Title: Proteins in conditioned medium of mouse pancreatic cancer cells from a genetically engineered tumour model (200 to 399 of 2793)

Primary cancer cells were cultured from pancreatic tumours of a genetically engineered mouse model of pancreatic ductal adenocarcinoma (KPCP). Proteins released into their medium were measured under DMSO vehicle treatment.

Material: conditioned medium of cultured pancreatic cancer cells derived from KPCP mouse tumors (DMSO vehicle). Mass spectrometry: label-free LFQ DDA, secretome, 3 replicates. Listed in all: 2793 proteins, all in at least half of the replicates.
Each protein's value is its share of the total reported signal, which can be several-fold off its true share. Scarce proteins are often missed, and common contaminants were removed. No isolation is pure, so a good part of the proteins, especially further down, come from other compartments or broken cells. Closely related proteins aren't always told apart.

Got2: 0.078%, usual location: mitochondrion and cell membrane; Psat1: 0.078%; Rpl10a: 0.077%, usual location: cytoplasm; Ctse: 0.077%, usual location: endosome; Pcna: 0.076%, usual location: nucleus; Akr1b8: 0.076%, usual location: cytoplasm; Rps12: 0.076%, usual location: nucleus and nucleolus; Calr: 0.076%, usual location: endoplasmic reticulum and cytoplasm; Cstb: 0.075%, usual location: cytoplasm; Atp6ap2: 0.075%, usual location: endoplasmic reticulum and lysosome; Csf1: 0.075%, usual location: cell membrane and secreted; Ganab: 0.075%, usual location: endoplasmic reticulum and Golgi; Psma4: 0.075%, usual location: cytoplasm and nucleus; Lta4h: 0.075%, usual location: cytoplasm; Hsp90b1: 0.074%, usual location: endoplasmic reticulum and sarcoplasmic reticulum lumen; Cd14: 0.074%, usual location: cell membrane and secreted; Serbp1: 0.074%, usual location: cytoplasm and nucleus; Fkbp4: 0.074%, usual location: cytoplasm and cytosol; Eef1b: 0.074%; Xpo1: 0.073%, usual location: cytoplasm and nucleus; Rnh1: 0.072%, usual location: cytoplasm and nucleus; Htra1: 0.071%, usual location: cell membrane and secreted; Ccn2: 0.071%, usual location: secreted and extracellular space; Eif3a: 0.071%, usual location: cytoplasm and cytoskeleton; Vcam1: 0.07%, usual location: cell membrane and secreted.
Psme1: 0.07%; Cdh2: 0.07%, usual location: cell membrane and sarcolemma; Anxa8: 0.069%; Timp1: 0.069%, usual location: secreted; Eif3b: 0.069%, usual location: cytoplasm and stress granule; Cnbp: 0.069%, usual location: nucleus and cytoplasm; Hnrnpab: 0.069%, usual location: nucleus and cytoplasm; Rnase4: 0.068%, usual location: secreted; Psma7: 0.068%, usual location: cytoplasm and nucleus; Rnaset2b/Rnaset2a: 0.068%, usual location: secreted and lysosome; Ranbp1: 0.067%; Sars1: 0.067%, usual location: cytoplasm and nucleus; Thbs3: 0.067%; Psma2: 0.067%, usual location: cytoplasm and nucleus; Fat1: 0.066%; Pnp: 0.066%, usual location: cytoplasm; Vps35: 0.066%, usual location: cytoplasm and membrane; Ctsz: 0.066%, usual location: lysosome; Cmpk2: 0.066%, usual location: mitochondrion; Krt19: 0.065%; Ppid: 0.065%, usual location: cytoplasm and nucleus; Rplp2: 0.065%; Rnf213: 0.065%, usual location: cytoplasm and cytosol; Asah1: 0.064%, usual location: lysosome and secreted; Akr1a1: 0.064%, usual location: cytoplasm and cytosol.
Psme2: 0.064%; Psma6: 0.064%, usual location: cytoplasm and nucleus; Apex1: 0.064%, usual location: nucleus and nucleolus; Col6a1: 0.064%, usual location: secreted and extracellular space; Hist1h2ap/Hist1h2ao/Hist1h2an/…: 0.064%, usual location: nucleus and chromosome; Hdgf: 0.063%, usual location: nucleus and cytoplasm; Sdf4: 0.063%, usual location: Golgi; Ube2n: 0.062%, usual location: nucleus and cytoplasm; Psma1: 0.062%, usual location: cytoplasm and nucleus; Kars1: 0.062%, usual location: cytoplasm and cytosol; Txnrd1: 0.061%, usual location: cytoplasm; Adss2: 0.061%, usual location: cytoplasm and mitochondrion; Plat: 0.06%, usual location: secreted and extracellular space; Ace: 0.06%, usual location: cell membrane and cytoplasm; Adh5: 0.06%, usual location: cytoplasm; Pros1: 0.06%, usual location: secreted; Tcp1: 0.059%, usual location: cytoplasm and cytosol; Gars1: 0.059%, usual location: cytoplasm and mitochondrion; Prmt1: 0.059%, usual location: nucleus and nucleoplasm; Dnpep: 0.059%, usual location: cytoplasm; Copa: 0.059%, usual location: cytoplasm and Golgi; Hexb: 0.059%, usual location: lysosome and cytoplasmic vesicle; Cycs: 0.059%, usual location: mitochondrion; Nptx1: 0.058%, usual location: secreted and cytoplasmic vesicle; Lasp1: 0.058%, usual location: cytoplasm and cell cortex.
Cct8: 0.058%, usual location: cytoplasm and cytoskeleton; Septin2: 0.058%, usual location: cytoplasm and cytoskeleton; Tubb5: 0.058%, usual location: cytoplasm and cytoskeleton; Nampt: 0.058%, usual location: nucleus and cytoplasm; Arpc1b: 0.057%, usual location: cytoplasm and cytoskeleton; Arpc2: 0.057%, usual location: cytoplasm and cytoskeleton; S100a4: 0.057%; Eif2s3x: 0.057%, usual location: cytoplasm and cytosol; Srsf1: 0.057%, usual location: cytoplasm and nucleus; Atic: 0.056%, usual location: cytoplasm and cytosol; Cx3cl1: 0.056%, usual location: cell membrane and secreted; Ctsa: 0.055%, usual location: lysosome; Gpc1: 0.055%, usual location: cell membrane and endosome; Cct3: 0.054%, usual location: cytoplasm; Tars1: 0.054%, usual location: cytoplasm; Aplp2: 0.054%, usual location: cell membrane and nucleus; Eprs1: 0.054%, usual location: cytoplasm and cytosol; Hspe1: 0.054%, usual location: mitochondrion; Eef1d: 0.053%; Eif3c: 0.053%, usual location: cytoplasm; Gsr: 0.053%, usual location: mitochondrion and cytoplasm; Hmgb2: 0.052%, usual location: nucleus and chromosome; Ola1: 0.052%, usual location: cytoplasm and nucleus; Sumo2: 0.052%, usual location: nucleus and pml body; Cct2: 0.052%, usual location: cytoplasm.
Pgm1: 0.052%, usual location: cytoplasm; Eif4b: 0.051%; Cct6a: 0.051%, usual location: cytoplasm; Eif3l: 0.051%, usual location: cytoplasm; Cse1l: 0.051%, usual location: cytoplasm and nucleus; Tnfrsf12a: 0.051%, usual location: membrane; Rbbp7: 0.05%, usual location: nucleus; Ppa1: 0.05%, usual location: cytoplasm; Rplp0: 0.05%, usual location: nucleus and cytoplasm; Olfml2b: 0.05%, usual location: secreted; Dstn: 0.05%; Hnrnpd: 0.049%, usual location: nucleus and cytoplasm; Npepps: 0.049%, usual location: cytoplasm and cytosol; Sfpq: 0.049%, usual location: nucleus and cytoplasm; Ext2: 0.049%, usual location: Golgi and endoplasmic reticulum; Myl12a: 0.049%; Minpp1: 0.049%, usual location: endoplasmic reticulum and secreted; Basp1: 0.049%, usual location: cell membrane and cell projection; Ube2i: 0.049%, usual location: nucleus and cytoplasm; C1ra/C1rb: 0.049%, usual location: secreted and cell surface; Isg15: 0.049%, usual location: cytoplasm and secreted; Gart: 0.048%; Mtap: 0.048%, usual location: cytoplasm and nucleus; Tpm1: 0.048%; Psma3: 0.048%, usual location: cytoplasm and nucleus.
Pik3cb: 0.048%, usual location: cytoplasm and nucleus; Gstp1/Gstp2: 0.048%, usual location: cytoplasm and mitochondrion; H2az2/H2az1: 0.048%, usual location: nucleus and chromosome; Neo1: 0.048%, usual location: cell membrane; Adam10: 0.048%, usual location: cell membrane and Golgi; Flnc: 0.048%, usual location: cytoplasm and membrane; Pdcd6ip: 0.048%, usual location: cytoplasm and cytosol; Hnrnpu: 0.047%, usual location: nucleus and chromosome; Cacybp: 0.047%, usual location: nucleus and cytoplasm; Cant1: 0.047%, usual location: endoplasmic reticulum and Golgi; Thop1: 0.047%, usual location: cytoplasm; Snrnp200: 0.046%, usual location: nucleus; Hspa9: 0.046%, usual location: mitochondrion and nucleus; Copg1: 0.046%, usual location: cytoplasm and cytosol; Dbi: 0.046%, usual location: endoplasmic reticulum and Golgi; Dync1h1: 0.046%, usual location: cytoplasm and cytoskeleton; Ppp1ca: 0.046%, usual location: cytoplasm and nucleus; Aars1: 0.046%, usual location: cytoplasm and nucleus; Mov10: 0.046%, usual location: cytoplasm and p-body; Samhd1: 0.046%, usual location: nucleus and chromosome; Lamc2: 0.045%, usual location: secreted and extracellular space; C3: 0.045%, usual location: secreted and cell surface; Ext1: 0.045%, usual location: Golgi and endoplasmic reticulum; Hspd1: 0.045%, usual location: mitochondrion; Rpl12: 0.045%, usual location: cytoplasm.
Hnrnpa0: 0.045%, usual location: nucleus; Axl: 0.044%, usual location: cell membrane; Nars1: 0.044%, usual location: cytoplasm; Hars1: 0.044%, usual location: cytoplasm; Tmpo: 0.044%, usual location: nucleus and chromosome; Actr2: 0.044%, usual location: cytoplasm and cytoskeleton; Prdx4: 0.044%, usual location: cytoplasm and endoplasmic reticulum; Plod3: 0.043%, usual location: rough endoplasmic reticulum and endoplasmic reticulum; Xpo7: 0.043%, usual location: cytoplasm and nucleus; Cxcl10: 0.043%, usual location: secreted; Sema3c: 0.043%, usual location: secreted; Pfas: 0.043%, usual location: cytoplasm; Tinagl1: 0.043%, usual location: secreted; Psmb2: 0.043%, usual location: cytoplasm and nucleus; Prpf19: 0.042%, usual location: nucleus and nucleoplasm; Clic1: 0.042%, usual location: nucleus and cytoplasm; Lmnb1: 0.042%, usual location: nucleus; Serpinb9: 0.042%; Copb2: 0.042%, usual location: cytoplasm and cytosol; Npnt: 0.042%, usual location: secreted and extracellular space; Rdx: 0.042%, usual location: cell membrane and cytoplasm; Copb1: 0.041%, usual location: cytoplasm and Golgi; Niban2: 0.041%, usual location: cytoplasm and cytosol; Gcnt3: 0.041%, usual location: Golgi; Uap1l1: 0.041%.
Cct7: 0.041%, usual location: cytoplasm; Ccl2: 0.041%, usual location: secreted; Ipo7: 0.041%, usual location: cytoplasm and nucleus; Lamb2: 0.041%, usual location: secreted and extracellular space; Ptbp1: 0.041%, usual location: nucleus; Dpp3: 0.041%, usual location: cytoplasm and cytosol; Phgdh: 0.04%; St13: 0.04%, usual location: cytoplasm; Psma5: 0.04%, usual location: cytoplasm and nucleus; Rbm3: 0.04%, usual location: nucleus and cytoplasm; Eif2s1: 0.04%, usual location: cytoplasm and stress granule; Nap1l1: 0.04%, usual location: nucleus and cytoplasm; Anxa6: 0.04%, usual location: cytoplasm and melanosome; Rpsa: 0.04%, usual location: cell membrane and cytoplasm; Aco2: 0.039%, usual location: mitochondrion; Cd2ap: 0.039%, usual location: cytoplasm and cytoskeleton; Dhx9: 0.039%, usual location: nucleus and nucleoplasm; Hmga1: 0.039%, usual location: nucleus and chromosome; Strap: 0.039%, usual location: cytoplasm and nucleus; Serpine1: 0.039%, usual location: secreted; Psmb5: 0.039%, usual location: cytoplasm and nucleus; Psmd2: 0.039%; Prdx5: 0.039%, usual location: mitochondrion and cytoplasm; Cct5: 0.038%, usual location: cytoplasm and cytoskeleton; Capzb: 0.038%, usual location: cytoplasm and cytoskeleton.